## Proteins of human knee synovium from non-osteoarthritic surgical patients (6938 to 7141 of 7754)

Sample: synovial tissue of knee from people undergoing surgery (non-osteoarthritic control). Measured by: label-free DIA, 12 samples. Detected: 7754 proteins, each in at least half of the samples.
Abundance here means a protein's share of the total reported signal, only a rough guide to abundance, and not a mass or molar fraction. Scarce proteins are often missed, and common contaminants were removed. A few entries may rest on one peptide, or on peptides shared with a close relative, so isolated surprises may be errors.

• NMRK1, Nicotinamide riboside kinase 1; 2.8 ppm, detected in 10 of 12
• UBR2, E3 ubiquitin-protein ligase UBR2; 2.8 ppm
• EIF4EBP1, Eukaryotic translation initiation factor 4E-binding protein 1; 2.8 ppm
• SH3BP4, SH3 domain-binding protein 4; 2.8 ppm, detected in 10 of 12
• NECAP1, Adaptin ear-binding coat-associated protein 1; 2.8 ppm
• CHRD, Chordin; 2.8 ppm, detected in 11 of 12
• ZNF148, Zinc finger protein 148; 2.8 ppm, detected in 10 of 12
• AMFR, E3 ubiquitin-protein ligase AMFR; 2.8 ppm, detected in 10 of 12
• MAU2, MAU2 chromatid cohesion factor homolog; 2.8 ppm
• PPP1R11, E3 ubiquitin-protein ligase PPP1R11; 2.8 ppm
• CIC, Protein capicua homolog; 2.8 ppm
• TANK, TRAF family member-associated NF-kappa-B activator; 2.8 ppm, detected in 11 of 12
• EZH1, Histone-lysine N-methyltransferase EZH1; 2.8 ppm, detected in 6 of 12
• SH2B1, SH2B adapter protein 1; 2.8 ppm
• HEG1, Protein HEG homolog 1; 2.8 ppm
• PDE1C, Dual specificity calcium/calmodulin-dependent 3',5'-cyclic nucleotide phosphodiesterase 1C; 2.8 ppm
• MAZ, Myc-associated zinc finger protein; 2.8 ppm, detected in 11 of 12
• FAM20A, Pseudokinase FAM20A; 2.8 ppm, detected in 6 of 12
• MDC1, Mediator of DNA damage checkpoint protein 1; 2.8 ppm
• RASL12, Ras-like protein family member 12; 2.8 ppm, detected in 10 of 12
• DYNC2LI1, Cytoplasmic dynein 2 light intermediate chain 1; 2.8 ppm, detected in 11 of 12
• SMIM1, Small integral membrane protein 1; 2.8 ppm, detected in 10 of 12
• L3MBTL2, Lethal(3)malignant brain tumor-like protein 2; 2.8 ppm, detected in 8 of 12
• DHX57, Putative ATP-dependent RNA helicase DHX57; 2.8 ppm, detected in 11 of 12
• GSK3A, Glycogen synthase kinase-3 alpha; 2.8 ppm
• GIPC3, PDZ domain-containing protein GIPC3; 2.8 ppm, detected in 9 of 12
• SMYD3, Histone-lysine N-methyltransferase SMYD3; 2.8 ppm, detected in 11 of 12
• MGRN1, E3 ubiquitin-protein ligase MGRN1; 2.8 ppm, detected in 11 of 12
• SERPINI1, Neuroserpin; 2.8 ppm, detected in 11 of 12
• TRIM16, Tripartite motif-containing protein 16; 2.7 ppm
• PCSK6, Proprotein convertase subtilisin/kexin type 6; 2.7 ppm, detected in 11 of 12
• DHPS, Deoxyhypusine synthase; 2.7 ppm, detected in 10 of 12
• HEMK2, Methyltransferase HEMK2; 2.7 ppm, detected in 6 of 12
• LCAT, Phosphatidylcholine-sterol acyltransferase; 2.7 ppm, detected in 10 of 12
• XPO6, Exportin-6; 2.7 ppm
• CBLB, E3 ubiquitin-protein ligase CBL-B; 2.7 ppm
• CTH, Cystathionine gamma-lyase; 2.7 ppm, detected in 9 of 12
• NSMAF, Protein FAN; 2.7 ppm
• NLRC4, NLR family CARD domain-containing protein 4; 2.7 ppm, detected in 9 of 12
• SPAST, Spastin; 2.7 ppm
• STK17B, Serine/threonine-protein kinase 17B; 2.7 ppm, detected in 9 of 12
• NSD3, Histone-lysine N-methyltransferase NSD3; 2.7 ppm, detected in 10 of 12
• CMTR2, Cap-specific mRNA (nucleoside-2'-O-)-methyltransferase 2; 2.7 ppm, detected in 7 of 12
• EBF3, Transcription factor COE3; 2.7 ppm, detected in 11 of 12
• POP4, Ribonuclease P protein subunit p29; 2.7 ppm, detected in 11 of 12
• PGGHG, Protein-glucosylgalactosylhydroxylysine glucosidase; 2.7 ppm
• MAP3K8, Mitogen-activated protein kinase kinase kinase 8; 2.7 ppm, detected in 11 of 12
• SEMA3G, Semaphorin-3G; 2.7 ppm, detected in 6 of 12
• FBXW11, F-box/WD repeat-containing protein 11; 2.7 ppm
• TMEM62, Transmembrane protein 62; 2.7 ppm, detected in 11 of 12
• CMC1, COX assembly mitochondrial protein homolog; 2.7 ppm, detected in 11 of 12
• N4BP1, NEDD4-binding protein 1; 2.7 ppm
• JUND, Transcription factor JunD; 2.7 ppm
• KPTN, KICSTOR complex protein kaptin; 2.7 ppm
• GAN, Gigaxonin; 2.7 ppm
• TMEM259, Membralin; 2.7 ppm
• PCDH9, Protocadherin-9; 2.7 ppm, detected in 8 of 12
• ZCCHC8, Zinc finger CCHC domain-containing protein 8; 2.7 ppm
• C3orf38, Uncharacterized protein C3orf38; 2.6 ppm
• ISCA2, Iron-sulfur cluster assembly 2 homolog, mitochondrial; 2.6 ppm
• IRF5, Interferon regulatory factor 5; 2.6 ppm
• LRWD1, Leucine-rich repeat and WD repeat-containing protein 1; 2.6 ppm, detected in 11 of 12
• MCUB, Calcium uniporter regulatory subunit MCUb, mitochondrial; 2.6 ppm
• ZC3H13, Zinc finger CCCH domain-containing protein 13; 2.6 ppm
• THADA, tRNA (32-2'-O)-methyltransferase regulator THADA; 2.6 ppm
• UXS1, UDP-glucuronic acid decarboxylase 1; 2.6 ppm, detected in 10 of 12
• ACOT8, Acyl-coenzyme A thioesterase 8; 2.6 ppm, detected in 11 of 12
• TMCO3, Transmembrane and coiled-coil domain-containing protein 3; 2.6 ppm, detected in 11 of 12
• DNAJC25, DnaJ homolog subfamily C member 25; 2.6 ppm, detected in 11 of 12
• WASHC2C, WASH complex subunit 2C; 2.6 ppm, detected in 10 of 12
• C8orf33, UPF0488 protein C8orf33; 2.6 ppm
• DAB2IP, Disabled homolog 2-interacting protein; 2.6 ppm
• PAF1, RNA polymerase II-associated factor 1 homolog; 2.6 ppm
• ACTR6, Actin-related protein 6; 2.6 ppm, detected in 6 of 12
• ST3GAL1, CMP-N-acetylneuraminate-beta-galactosamide-alpha-2,3-sialyltransferase 1; 2.6 ppm, detected in 9 of 12
• KDM5A, Lysine-specific demethylase 5A; 2.6 ppm
• USP16, Ubiquitin carboxyl-terminal hydrolase 16; 2.6 ppm
• RBCK1, RanBP-type and C3HC4-type zinc finger-containing protein 1; 2.6 ppm
• SIRT1, NAD-dependent protein deacetylase sirtuin-1; 2.6 ppm, detected in 11 of 12
• ARHGAP29, Rho GTPase-activating protein 29; 2.6 ppm, detected in 10 of 12
• CXXC1, CXXC-type zinc finger protein 1; 2.6 ppm, detected in 11 of 12
• POLR1E, DNA-directed RNA polymerase I subunit RPA49; 2.6 ppm, detected in 8 of 12
• RCSD1, CapZ-interacting protein; 2.6 ppm
• ANKRD50, Ankyrin repeat domain-containing protein 50; 2.6 ppm
• COL21A1, Collagen alpha-1(XXI) chain; 2.6 ppm, detected in 9 of 12
• RNF139, E3 ubiquitin-protein ligase RNF139; 2.6 ppm, detected in 7 of 12
• TRIM27, Zinc finger protein RFP; 2.6 ppm, detected in 10 of 12
• NSMCE4A, Non-structural maintenance of chromosomes element 4 homolog A; 2.6 ppm, detected in 11 of 12
• DENND4A, C-myc promoter-binding protein; 2.6 ppm
• WDR59, GATOR2 complex protein WDR59; 2.6 ppm
• SLC39A11, Zinc transporter ZIP11; 2.6 ppm, detected in 11 of 12
• ATF2, Cyclic AMP-dependent transcription factor ATF-2; 2.5 ppm, detected in 6 of 12
• ATG4C, Cysteine protease ATG4C; 2.5 ppm
• BUD13, BUD13 homolog; 2.5 ppm, detected in 6 of 12
• OPHN1, Oligophrenin-1; 2.5 ppm, detected in 11 of 12
• DOCK5, Dedicator of cytokinesis protein 5; 2.5 ppm
• POLG2, DNA polymerase subunit gamma-2; 2.5 ppm, detected in 9 of 12
• MARK3, MAP/microtubule affinity-regulating kinase 3; 2.5 ppm
• TSC1, Hamartin; 2.5 ppm
• CDH2, Cadherin-2; 2.5 ppm, detected in 7 of 12
• ZC3H11A, Zinc finger CCCH domain-containing protein 11A; 2.5 ppm
• VNN2, Pantetheine hydrolase VNN2; 2.5 ppm, detected in 6 of 12
• SMG1, Serine/threonine-protein kinase SMG1; 2.5 ppm
• SHANK3, SH3 and multiple ankyrin repeat domains protein 3; 2.5 ppm, detected in 11 of 12
• TMEM126B, Complex I assembly factor TMEM126B, mitochondrial; 2.5 ppm, detected in 9 of 12
• DDX56, Probable ATP-dependent RNA helicase DDX56; 2.5 ppm
• TGFB2, Transforming growth factor beta-2 proprotein; 2.5 ppm, detected in 7 of 12
• SETDB1, Histone-lysine N-methyltransferase SETDB1; 2.5 ppm
• MED15, Mediator of RNA polymerase II transcription subunit 15; 2.5 ppm, detected in 9 of 12
• DDX47, Probable ATP-dependent RNA helicase DDX47; 2.5 ppm
• DEGS1, Sphingolipid delta(4)-desaturase DES1; 2.5 ppm, detected in 11 of 12
• UTP25, U3 small nucleolar RNA-associated protein 25 homolog; 2.5 ppm, detected in 11 of 12
• DSTYK, Dual serine/threonine and tyrosine protein kinase; 2.5 ppm, detected in 9 of 12
• RCOR1, REST corepressor 1; 2.5 ppm
• FAM118A, Protein FAM118A; 2.5 ppm, detected in 9 of 12
• POLR1A, DNA-directed RNA polymerase I subunit RPA1; 2.5 ppm
• FBXO6, F-box only protein 6; 2.5 ppm, detected in 7 of 12
• TDP1, Tyrosyl-DNA phosphodiesterase 1; 2.5 ppm, detected in 7 of 12
• PI4K2B, Phosphatidylinositol 4-kinase type 2-beta; 2.5 ppm
• CNK3/IPCEF1, CNK3/IPCEF1 fusion protein; 2.4 ppm, detected in 7 of 12
• BTN3A1, Butyrophilin subfamily 3 member A1; 2.4 ppm, detected in 10 of 12
• FBXO28, F-box only protein 28; 2.4 ppm, detected in 11 of 12
• AKAP11, A-kinase anchor protein 11; 2.4 ppm, detected in 11 of 12
• AK6, Adenylate kinase isoenzyme 6; 2.4 ppm, detected in 7 of 12
• SPHK2, Sphingosine kinase 2; 2.4 ppm, detected in 11 of 12
• BMX, Cytoplasmic tyrosine-protein kinase BMX; 2.4 ppm, detected in 9 of 12
• ASRGL1, Isoaspartyl peptidase/L-asparaginase; 2.4 ppm, detected in 8 of 12
• ZC3H4, Zinc finger CCCH domain-containing protein 4; 2.4 ppm
• SEMA4C, Semaphorin-4C; 2.4 ppm
• DIS3L, DIS3-like exonuclease 1; 2.4 ppm, detected in 8 of 12
• DOHH, Deoxyhypusine hydroxylase; 2.4 ppm, detected in 11 of 12
• PIK3C2B, Phosphatidylinositol 4-phosphate 3-kinase C2 domain-containing subunit beta; 2.4 ppm, detected in 10 of 12
• YJU2, Splicing factor YJU2; 2.4 ppm, detected in 9 of 12
• MADD, MAP kinase-activating death domain protein; 2.4 ppm, detected in 9 of 12
• R3HCC1, R3H and coiled-coil domain-containing protein 1; 2.4 ppm
• GUCY1A2, Guanylate cyclase soluble subunit alpha-2; 2.4 ppm, detected in 11 of 12
• WAPL, Wings apart-like protein homolog; 2.4 ppm
• HLCS, Biotin--protein ligase; 2.4 ppm, detected in 10 of 12
• SYNC, Syncoilin; 2.4 ppm, detected in 10 of 12
• FADS3, Fatty acid desaturase 3; 2.4 ppm, detected in 9 of 12
• FHIP1B, FHF complex subunit HOOK-interacting protein 1B; 2.4 ppm, detected in 11 of 12
• BLOC1S3, Biogenesis of lysosome-related organelles complex 1 subunit 3; 2.4 ppm
• TM2D1, TM2 domain-containing protein 1; 2.4 ppm, detected in 9 of 12
• HACL1, 2-hydroxyacyl-CoA lyase 1; 2.4 ppm
• RNF220, E3 ubiquitin-protein ligase RNF220; 2.4 ppm, detected in 7 of 12
• NCOA2, Nuclear receptor coactivator 2; 2.4 ppm, detected in 9 of 12
• IFT140, Intraflagellar transport protein 140 homolog; 2.4 ppm
• KDM2A, Lysine-specific demethylase 2A; 2.4 ppm
• USP32, Ubiquitin carboxyl-terminal hydrolase 32; 2.4 ppm, detected in 10 of 12
• BOD1L1, Biorientation of chromosomes in cell division protein 1-like 1; 2.4 ppm
• RGP1, RAB6A-GEF complex partner protein 2; 2.4 ppm
• LRMDA, Leucine-rich melanocyte differentiation-associated protein; 2.4 ppm, detected in 9 of 12
• SIN3B, Paired amphipathic helix protein Sin3b; 2.4 ppm, detected in 11 of 12
• EXOSC1, Exosome complex component CSL4; 2.4 ppm
• NFKBIE, NF-kappa-B inhibitor epsilon; 2.4 ppm
• LTBP3, Latent-transforming growth factor beta-binding protein 3; 2.4 ppm, detected in 11 of 12
• BLTP1, Bridge-like lipid transfer protein family member 1; 2.3 ppm, detected in 10 of 12
• WWP1, NEDD4-like E3 ubiquitin-protein ligase WWP1; 2.3 ppm, detected in 6 of 12
• SMIM11, Small integral membrane protein 11; 2.3 ppm, detected in 10 of 12
• CEBPD, CCAAT/enhancer-binding protein delta; 2.3 ppm, detected in 8 of 12
• BLOC1S2, Biogenesis of lysosome-related organelles complex 1 subunit 2; 2.3 ppm
• HAUS6, HAUS augmin-like complex subunit 6; 2.3 ppm, detected in 8 of 12
• WDR41, WD repeat-containing protein 41; 2.3 ppm, detected in 11 of 12
• DRAM2, DNA damage-regulated autophagy modulator protein 2; 2.3 ppm, detected in 11 of 12
• SYTL2, Synaptotagmin-like protein 2; 2.3 ppm, detected in 10 of 12
• GIMAP2, GTPase IMAP family member 2; 2.3 ppm, detected in 7 of 12
• CSGALNACT1, Chondroitin sulfate N-acetylgalactosaminyltransferase 1; 2.3 ppm, detected in 9 of 12
• PTPRK, Receptor-type tyrosine-protein phosphatase kappa; 2.3 ppm, detected in 11 of 12
• TMEM177, Transmembrane protein 177; 2.3 ppm, detected in 10 of 12
• TANC2, Protein TANC2; 2.3 ppm, detected in 11 of 12
• TGS1, Trimethylguanosine synthase; 2.3 ppm, detected in 7 of 12
• INTS7, Integrator complex subunit 7; 2.3 ppm
• NAA35, N-alpha-acetyltransferase 35, NatC auxiliary subunit; 2.3 ppm
• SLC35E1, Solute carrier family 35 member E1; 2.3 ppm
• PPP1R10, Serine/threonine-protein phosphatase 1 regulatory subunit 10; 2.3 ppm
• MAD2L1, Mitotic spindle assembly checkpoint protein MAD2A; 2.3 ppm, detected in 9 of 12
• TMUB2, Transmembrane and ubiquitin-like domain-containing protein 2; 2.3 ppm, detected in 10 of 12
• SPPL2A, Signal peptide peptidase-like 2A; 2.3 ppm, detected in 9 of 12
• STUM, Protein stum homolog; 2.3 ppm, detected in 8 of 12
• GEMIN7, Gem-associated protein 7; 2.3 ppm, detected in 11 of 12
• WIZ, Protein Wiz; 2.3 ppm, detected in 9 of 12
• LAGE3, EKC/KEOPS complex subunit LAGE3; 2.3 ppm
• GTF2H4, General transcription factor IIH subunit 4; 2.3 ppm
• MCM3AP, Germinal-center associated nuclear protein; 2.3 ppm
• MDN1, Midasin; 2.3 ppm, detected in 11 of 12
• KIF21A, Kinesin-like protein KIF21A; 2.3 ppm
• RBM33, RNA-binding protein 33; 2.3 ppm, detected in 10 of 12
• CASTOR1, Cytosolic arginine sensor for mTORC1 subunit 1; 2.3 ppm, detected in 10 of 12
• CENPV, Centromere protein V; 2.3 ppm, detected in 11 of 12
• COQ3, Ubiquinone biosynthesis O-methyltransferase, mitochondrial; 2.3 ppm, detected in 8 of 12
• YIPF1, Protein YIPF1; 2.3 ppm, detected in 11 of 12
• ARMC6, Armadillo repeat-containing protein 6; 2.3 ppm, detected in 10 of 12
• CRBN, Protein cereblon; 2.3 ppm
• BLTP2, Bridge-like lipid transfer protein family member 2; 2.3 ppm
• KALRN, Kalirin; 2.3 ppm, detected in 9 of 12
• AMZ2, Archaemetzincin-2; 2.3 ppm, detected in 10 of 12
• MARK1, Serine/threonine-protein kinase MARK1; 2.3 ppm
• MED20, Mediator of RNA polymerase II transcription subunit 20; 2.3 ppm, detected in 9 of 12
• PDK4, [Pyruvate dehydrogenase (acetyl-transferring)] kinase isozyme 4, mitochondrial; 2.2 ppm, detected in 9 of 12
• SLC25A36, Solute carrier family 25 member 36; 2.2 ppm, detected in 11 of 12
• NAA30, N-alpha-acetyltransferase 30; 2.2 ppm, detected in 9 of 12
• FGD3, FYVE, RhoGEF and PH domain-containing protein 3; 2.2 ppm
• DNAJC14, DnaJ homolog subfamily C member 14; 2.2 ppm, detected in 10 of 12
• PRMT2, Protein arginine N-methyltransferase 2; 2.2 ppm, detected in 9 of 12